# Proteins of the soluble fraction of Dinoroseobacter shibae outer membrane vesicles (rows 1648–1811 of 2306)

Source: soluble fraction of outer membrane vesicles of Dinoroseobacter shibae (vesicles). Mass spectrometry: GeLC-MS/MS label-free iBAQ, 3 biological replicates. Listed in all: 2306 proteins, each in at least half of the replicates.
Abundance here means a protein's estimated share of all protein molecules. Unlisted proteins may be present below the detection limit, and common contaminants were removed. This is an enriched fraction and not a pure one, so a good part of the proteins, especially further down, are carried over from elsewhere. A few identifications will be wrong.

rank	gene_or_accession	description	amount (ppm)	detected_in
1648	Dshi_1001	D-isomer specific 2-hydroxyacid dehydrogenase[Dinoroseobacter shibae DFL-12 DSM 16493]	11	3/3
1649	Dshi_3513	methoxyneurosporene dehydrogenase[Dinoroseobacter shibae DFL-12 DSM 16493]	11	3/3
1650	Dshi_3046	Hydroxypyruvate reductase[Dinoroseobacter shibae DFL-12 DSM 16493]	11	3/3
1651	Dshi_1369	class II aldolase/adducin family protein[Dinoroseobacter shibae DFL-12 DSM 16493]	11	3/3
1652	Dshi_3172	nitrite reductase protein N[Dinoroseobacter shibae DFL-12 DSM 16493]	11	3/3
1653	rbfA	Ribosome-binding factor A	11	3/3
1654	Dshi_1176	peptidase M23B[Dinoroseobacter shibae DFL-12 DSM 16493]	11	3/3
1655	pyrB	Aspartate carbamoyltransferase catalytic subunit	11	2/3
1656	Dshi_3245	putative proteasome-type protease[Dinoroseobacter shibae DFL-12 DSM 16493]	11	3/3
1657	Dshi_0545	HAD-superfamily hydrolase[Dinoroseobacter shibae DFL-12 DSM 16493]	11	3/3
1658	Dshi_0527	PTS-dependent dihydroxyacetone kinase[Dinoroseobacter shibae DFL-12 DSM 16493]	11	3/3
1659	Dshi_2757	alkanesulfonate monooxygenase[Dinoroseobacter shibae DFL-12 DSM 16493]	11	3/3
1660	Dshi_1647	2,4-dihydroxyhept-2-ene-1,7-dioic acid aldolase[Dinoroseobacter shibae DFL-12 DSM 16493]	11	3/3
1661	Dshi_0139	type I secretion system ATPase[Dinoroseobacter shibae DFL-12 DSM 16493]	11	3/3
1662	Dshi_4122	Sulfotransferase family protein	11	3/3
1663	Dshi_2614	Arginine transporter	11	3/3
1664	Dshi_3323	transcriptional regulator[Dinoroseobacter shibae DFL-12 DSM 16493]	11	3/3
1665	Dshi_3548	ATPase[Dinoroseobacter shibae DFL-12 DSM 16493]	11	3/3
1666	Dshi_3729	Toxin YhaV	11	3/3
1667	Dshi_2242	histidinol dehydrogenase[Dinoroseobacter shibae DFL-12 DSM 16493]	11	3/3
1668	Dshi_3611	iron (metal) dependent repressor[Dinoroseobacter shibae DFL-12 DSM 16493]	10	3/3
1669	Dshi_0859	ABC transporter related[Dinoroseobacter shibae DFL-12 DSM 16493]	10	3/3
1670	Dshi_2987	TIGR02300 family protein	10	3/3
1671	Dshi_3103	molybdopterin-converting factor subunit 2[Dinoroseobacter shibae DFL-12 DSM 16493]	10	3/3
1672	Dshi_0763	transcriptional regulator[Dinoroseobacter shibae DFL-12 DSM 16493]	10	2/3
1673	Dshi_0592	division-specific transpeptidase[Dinoroseobacter shibae DFL-12 DSM 16493]	10	3/3
1674	Dshi_3823	transcriptional regulator PaaY[Dinoroseobacter shibae DFL-12 DSM 16493]	10	3/3
1675	Dshi_1688	putative phospholipase / carboxylesterase[Dinoroseobacter shibae DFL-12 DSM 16493]	10	2/3
1676	Dshi_2604	DUF805 domain-containing protein	10	3/3
1677	Dshi_1393	Lipid A 3-O-deacylase-related protein	10	3/3
1678	Dshi_4129	polysaccharide biosynthesis protein[Dinoroseobacter shibae DFL-12 DSM 16493]	10	2/3
1679	Dshi_2833	[Protein-PII] uridylyltransferase[Dinoroseobacter shibae DFL-12 DSM 16493]	10	3/3
1680	Dshi_2311	bifunctional protein[Dinoroseobacter shibae DFL-12 DSM 16493]	10	3/3
1681	Dshi_3449	dephospho-CoA kinase[Dinoroseobacter shibae DFL-12 DSM 16493]	10	3/3
1682	Dshi_0659	oxygen-independent coproporphyrinogen III[Dinoroseobacter shibae DFL-12 DSM 16493]	10	3/3
1683	Dshi_0169	putative glutathione S-transferase[Dinoroseobacter shibae DFL-12 DSM 16493]	10	3/3
1684	Dshi_1809	UvrABC system protein A[Dinoroseobacter shibae DFL-12 DSM 16493]	10	3/3
1685	Dshi_0224	Methyltransferase	9.9	3/3
1686	Dshi_1973	AAA+ ATPase domain-containing protein	9.9	2/3
1687	tsaD	tRNA N6-adenosine threonylcarbamoyltransferase	9.9	3/3
1688	Dshi_0123	transcriptional regulator[Dinoroseobacter shibae DFL-12 DSM 16493]	9.9	3/3
1689	Dshi_0804	glucose-methanol-choline oxidoreductase[Dinoroseobacter shibae DFL-12 DSM 16493]	9.8	3/3
1690	Dshi_0145	amino-acid aminotransferase[Dinoroseobacter shibae DFL-12 DSM 16493]	9.8	3/3
1691	Dshi_1013	apolipoprotein N-acyltransferase[Dinoroseobacter shibae DFL-12 DSM 16493]	9.7	3/3
1692	Dshi_0325	3-ketoacyl-(acyl-carrier-protein) reductase[Dinoroseobacter shibae DFL-12 DSM 16493]	9.7	3/3
1693	Dshi_1266	ketose-bisphosphate aldolase[Dinoroseobacter shibae DFL-12 DSM 16493]	9.7	3/3
1694	Dshi_4174	SnoaL-like domain-containing protein	9.6	2/3
1695	Dshi_2953	putative ATP phosphoribosyltransferase[Dinoroseobacter shibae DFL-12 DSM 16493]	9.6	3/3
1696	Dshi_0571	hemin import ATP-binding protein hmuV[Dinoroseobacter shibae DFL-12 DSM 16493]	9.6	2/3
1697	Dshi_0708	Glycosyl hydrolase family 32 N-terminal domain-containing protein	9.5	3/3
1698	Dshi_1513	putative tRNA/rRNA methyltransferase[Dinoroseobacter shibae DFL-12 DSM 16493]	9.5	3/3
1699	Dshi_0352	acetyltransferase[Dinoroseobacter shibae DFL-12 DSM 16493]	9.4	3/3
1700	Dshi_0990	putative DNA helicase related protein[Dinoroseobacter shibae DFL-12 DSM 16493]	9.4	3/3
1701	Dshi_3133	putative transcriptional regulator[Dinoroseobacter shibae DFL-12 DSM 16493]	9.4	3/3
1702	Dshi_1356	Mannosylglycerate hydrolase MGH1-like glycoside hydrolase domain-containing protein	9.4	3/3
1703	Dshi_3269	L-carnitine dehydratase/bile acid-inducible[Dinoroseobacter shibae DFL-12 DSM 16493]	9.4	3/3
1704	Dshi_2686	universal stress protein[Dinoroseobacter shibae DFL-12 DSM 16493]	9.4	3/3
1705	Dshi_0154	NADPH-dependent FMN reductase[Dinoroseobacter shibae DFL-12 DSM 16493]	9.3	2/3
1706	Dshi_2035	putative gluconate 5-dehydrogenase[Dinoroseobacter shibae DFL-12 DSM 16493]	9.3	2/3
1707	Dshi_1535	phosphate transport system permease protein[Dinoroseobacter shibae DFL-12 DSM 16493]	9.3	3/3
1708	Dshi_1378	quinone dependent NAD(P)H dehydrogenase[Dinoroseobacter shibae DFL-12 DSM 16493]	9.2	3/3
1709	Dshi_1575	nitrogen regulation protein[Dinoroseobacter shibae DFL-12 DSM 16493]	9.2	3/3
1710	Dshi_0824	histidine kinase[Dinoroseobacter shibae DFL-12 DSM 16493]	9.2	3/3
1711	Dshi_1071	protein of unknown function DUF74[Dinoroseobacter shibae DFL-12 DSM 16493]	9.1	2/3
1712	lexA	LexA repressor	9.1	3/3
1713	Dshi_3334	ATP-dependent DNA helicase RecQ[Dinoroseobacter shibae DFL-12 DSM 16493]	9	2/3
1714	Dshi_0551	D-xylulose reductase[Dinoroseobacter shibae DFL-12 DSM 16493]	8.9	2/3
1715	Dshi_3646	conjugal transfer protein TrbG/VirB9/CagX[Dinoroseobacter shibae DFL-12 DSM 16493]	8.9	2/3
1716	Dshi_2820	response regulator[Dinoroseobacter shibae DFL-12 DSM 16493]	8.9	3/3
1717	Dshi_0054	glutathione S-transferase like protein[Dinoroseobacter shibae DFL-12 DSM 16493]	8.8	3/3
1718	Dshi_3772	two component transcriptional regulator, winged[Dinoroseobacter shibae DFL-12 DSM 16493]	8.8	3/3
1719	Dshi_2497	two component transcriptional regulator[Dinoroseobacter shibae DFL-12 DSM 16493]	8.7	3/3
1720	Dshi_0702	WbqC-like family protein[Dinoroseobacter shibae DFL-12 DSM 16493]	8.7	2/3
1721	Dshi_0319	glutamate/glutamine/aspartate/asparagine ABC[Dinoroseobacter shibae DFL-12 DSM 16493]	8.7	3/3
1722	Dshi_3986	Rad50/SbcC-type AAA domain-containing protein	8.7	3/3
1723	Dshi_3090	uracil-DNA glycosylase[Dinoroseobacter shibae DFL-12 DSM 16493]	8.7	3/3
1724	Dshi_0496	4Fe-4S ferredoxin iron-sulfur binding domain[Dinoroseobacter shibae DFL-12 DSM 16493]	8.7	2/3
1725	Dshi_0208	PTS system IIA component[Dinoroseobacter shibae DFL-12 DSM 16493]	8.7	3/3
1726	Dshi_3350	selenide, water dikinase[Dinoroseobacter shibae DFL-12 DSM 16493]	8.7	3/3
1727	Dshi_0772	Putative DNA-binding domain-containing protein	8.6	3/3
1728	Dshi_0828	pyrimidine-nucleoside phosphorylase[Dinoroseobacter shibae DFL-12 DSM 16493]	8.6	3/3
1729	Dshi_1851	aconitate hydratase 1[Dinoroseobacter shibae DFL-12 DSM 16493]	8.6	3/3
1730	Dshi_1117	thioesterase superfamily protein[Dinoroseobacter shibae DFL-12 DSM 16493]	8.5	3/3
1731	Dshi_1152	phosphoadenosine phosphosulfate reductase[Dinoroseobacter shibae DFL-12 DSM 16493]	8.5	3/3
1732	Dshi_2957	DNA polymerase III subunit alpha[Dinoroseobacter shibae DFL-12 DSM 16493]	8.5	3/3
1733	Dshi_0350	N-acetyltransferase domain-containing protein	8.5	3/3
1734	Dshi_0523	L-fuculose-phosphate aldolase[Dinoroseobacter shibae DFL-12 DSM 16493]	8.5	3/3
1735	Dshi_2150	anhydro-N-acetylmuramic acid kinase[Dinoroseobacter shibae DFL-12 DSM 16493]	8.5	3/3
1736	Dshi_3048	GntR-family transcriptional regulator[Dinoroseobacter shibae DFL-12 DSM 16493]	8.4	3/3
1737	Dshi_0101	Uncharacterized protein	8.4	3/3
1738	tmk	Thymidylate kinase	8.4	3/3
1739	Dshi_1597	spermidine/putrescine import ATP-binding[Dinoroseobacter shibae DFL-12 DSM 16493]	8.3	3/3
1740	Dshi_2636	putative bacteriochlorophyll synthase 23 kDa[Dinoroseobacter shibae DFL-12 DSM 16493]	8.3	3/3
1741	Dshi_1828	sulfoacetaldehyde acetyltransferase[Dinoroseobacter shibae DFL-12 DSM 16493]	8.3	2/3
1742	Dshi_3623	transcriptional regulator[Dinoroseobacter shibae DFL-12 DSM 16493]	8.3	3/3
1743	Dshi_3930	transcriptional regulator[Dinoroseobacter shibae DFL-12 DSM 16493]	8.2	3/3
1744	Dshi_1815	putative transcriptional regulator[Dinoroseobacter shibae DFL-12 DSM 16493]	8.2	3/3
1745	Dshi_1951	RND efflux pump membrane fusion protein barrel-sandwich domain-containing protein	8.2	3/3
1746	Dshi_3538	magnesium-protoporphyrin O-methyltransferase[Dinoroseobacter shibae DFL-12 DSM 16493]	8.2	3/3
1747	Dshi_0238	YtoQ family protein	8.2	3/3
1748	Dshi_3437	double-strand break repair helicase AddB[Dinoroseobacter shibae DFL-12 DSM 16493]	8.2	3/3
1749	Dshi_0497	BPL/LPL catalytic domain-containing protein	8.2	3/3
1750	Dshi_1064	holliday junction resolvase YqgF[Dinoroseobacter shibae DFL-12 DSM 16493]	8.1	3/3
1751	hisB	Imidazoleglycerol-phosphate dehydratase	8	3/3
1752	Dshi_1987	3-dehydroquinate dehydratase	8	2/3
1753	Dshi_1510	ATP-dependent DNA helicase[Dinoroseobacter shibae DFL-12 DSM 16493]	8	3/3
1754	Dshi_2013	HAD-superfamily hydrolase	8	3/3
1755	Dshi_0079	lipid A biosynthesis acyltransferase[Dinoroseobacter shibae DFL-12 DSM 16493]	8	3/3
1756	Dshi_1507	DUF1153 domain-containing protein	7.9	2/3
1757	Dshi_0886	transcriptional regulator[Dinoroseobacter shibae DFL-12 DSM 16493]	7.8	3/3
1758	Dshi_2848	Transmembrane protein	7.8	3/3
1759	Dshi_0967	fumarylacetoacetate (FAA) hydrolase[Dinoroseobacter shibae DFL-12 DSM 16493]	7.8	2/3
1760	Dshi_3869	Polysaccharide pyruvyl transferase domain-containing protein	7.8	3/3
1761	Dshi_0948	L-lactate dehydrogenase[Dinoroseobacter shibae DFL-12 DSM 16493]	7.8	3/3
1762	Dshi_3313	Dimethlysulfonioproprionate lyase DddL	7.8	2/3
1763	Dshi_0971	ABC transporter related[Dinoroseobacter shibae DFL-12 DSM 16493]	7.8	3/3
1764	Dshi_0033	protein of unknown function DUF343[Dinoroseobacter shibae DFL-12 DSM 16493]	7.8	2/3
1765	Dshi_2770	putative magnesium transporter[Dinoroseobacter shibae DFL-12 DSM 16493]	7.8	2/3
1766	Dshi_3603	heavy metal transporting P-type ATPase[Dinoroseobacter shibae DFL-12 DSM 16493]	7.8	3/3
1767	Dshi_2113	serine hydroxymethyltransferase[Dinoroseobacter shibae DFL-12 DSM 16493]	7.7	3/3
1768	Dshi_3465	protein GrpE[Dinoroseobacter shibae DFL-12 DSM 16493]	7.6	3/3
1769	Dshi_4119	NAD-dependent epimerase/dehydratase[Dinoroseobacter shibae DFL-12 DSM 16493]	7.6	3/3
1770	Dshi_1162	acriflavin resistance protein[Dinoroseobacter shibae DFL-12 DSM 16493]	7.6	3/3
1771	Dshi_0758	transcriptional regulator[Dinoroseobacter shibae DFL-12 DSM 16493]	7.6	3/3
1772	Dshi_2294	PQQ dehydrogenase family protein[Dinoroseobacter shibae DFL-12 DSM 16493]	7.6	3/3
1773	Dshi_1821	Glucosyl-3-phosphoglycerate synthase	7.6	3/3
1774	Dshi_3359	flagellum biosynthesis repressor protein FlbT[Dinoroseobacter shibae DFL-12 DSM 16493]	7.5	3/3
1775	Dshi_0165	cobalamin biosynthesis protein CobD[Dinoroseobacter shibae DFL-12 DSM 16493]	7.5	3/3
1776	Dshi_0239	aspartate dehydrogenase[Dinoroseobacter shibae DFL-12 DSM 16493]	7.5	3/3
1777	Dshi_1361	D-lactate dehydrogenase[Dinoroseobacter shibae DFL-12 DSM 16493]	7.4	3/3
1778	Dshi_0656	ABC peptide transporter[Dinoroseobacter shibae DFL-12 DSM 16493]	7.4	3/3
1779	Dshi_1410	protein of unknown function DUF442[Dinoroseobacter shibae DFL-12 DSM 16493]	7.4	3/3
1780	acpP	Acyl carrier protein	7.3	2/3
1781	Dshi_0634	Glycosyl transferase	7.3	3/3
1782	Dshi_4135	coenzyme F420 hydrogenase/dehydrogenase, beta[Dinoroseobacter shibae DFL-12 DSM 16493]	7.3	3/3
1783	Dshi_3578	glycosyl transferase[Dinoroseobacter shibae DFL-12 DSM 16493]	7.2	3/3
1784	Dshi_2202	Peptidase S1 domain-containing protein	7.2	3/3
1785	Dshi_1228	protein of unknown function DUF336[Dinoroseobacter shibae DFL-12 DSM 16493]	7.2	2/3
1786	Dshi_3489	CCA-adding enzyme[Dinoroseobacter shibae DFL-12 DSM 16493]	7.2	2/3
1787	Dshi_3128	sugar ABC transporter[Dinoroseobacter shibae DFL-12 DSM 16493]	7.2	3/3
1788	Dshi_1595	putative polyphosphate kinase 2[Dinoroseobacter shibae DFL-12 DSM 16493]	7.2	3/3
1789	Dshi_2830	UPF0102 protein Dshi_2830	7.1	2/3
1790	Dshi_1487	oligopeptide/dipeptide ABC transporter[Dinoroseobacter shibae DFL-12 DSM 16493]	7.1	3/3
1791	Dshi_0795	imidazole glycerol phosphate synthase[Dinoroseobacter shibae DFL-12 DSM 16493]	7.1	2/3
1792	Dshi_3462	nucleoside-triphosphatase[Dinoroseobacter shibae DFL-12 DSM 16493]	7.1	3/3
1793	truA	tRNA pseudouridine synthase A	7.1	3/3
1794	Dshi_2905	DUF58 domain-containing protein	7.1	3/3
1795	Dshi_0121	Uncharacterized peroxidase-related enzyme	7	3/3
1796	Dshi_3589	3-5 exonuclease[Dinoroseobacter shibae DFL-12 DSM 16493]	7	2/3
1797	Dshi_3026	pyruvate dehydrogenase complex repressor[Dinoroseobacter shibae DFL-12 DSM 16493]	7	3/3
1798	Dshi_0537	carbohydrate kinase FGGY[Dinoroseobacter shibae DFL-12 DSM 16493]	7	3/3
1799	Dshi_3824	paaK phenylacetate-CoA ligase PaaK[Dinoroseobacter shibae DFL-12 DSM 16493]	6.9	2/3
1800	Dshi_0761	Uncharacterized protein	6.9	3/3
1801	Dshi_3070	methyltransferase type 11[Dinoroseobacter shibae DFL-12 DSM 16493]	6.9	3/3
1802	Dshi_2566	putative bifunctional enzyme[Dinoroseobacter shibae DFL-12 DSM 16493]	6.8	3/3
1803	Dshi_4011	Toxin	6.8	3/3
1804	Dshi_2258	Secondary thiamine-phosphate synthase enzyme	6.8	2/3
1805	Dshi_0955	hydantoin racemase[Dinoroseobacter shibae DFL-12 DSM 16493]	6.8	3/3
1806	Dshi_0742	protein of unknown function UPF0118[Dinoroseobacter shibae DFL-12 DSM 16493]	6.7	3/3
1807	Dshi_3855	partitioning protein ParA[Dinoroseobacter shibae DFL-12 DSM 16493]	6.7	2/3
1808	Dshi_3559	DNA polymerase III subunit epsilon[Dinoroseobacter shibae DFL-12 DSM 16493]	6.7	3/3
1809	Dshi_2790	RNA pseudouridine synthase[Dinoroseobacter shibae DFL-12 DSM 16493]	6.7	3/3
1810	Dshi_3233	NLP/P60 protein[Dinoroseobacter shibae DFL-12 DSM 16493]	6.7	3/3
1811	Dshi_0471	beta-lactamase domain protein[Dinoroseobacter shibae DFL-12 DSM 16493]	6.7	3/3